**Mus musculus Pea15a, Astrocytic phosphoprotein PEA-15 [IPI00121013]**

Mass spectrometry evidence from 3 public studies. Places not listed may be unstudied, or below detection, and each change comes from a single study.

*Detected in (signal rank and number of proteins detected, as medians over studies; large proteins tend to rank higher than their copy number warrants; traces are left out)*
Hepa 1-6 cells: rank 650 of 4500 (1 study)
Renca cells: rank 320 of 920 (1 study)
tendon: rank 1300 of 2300 (1 study)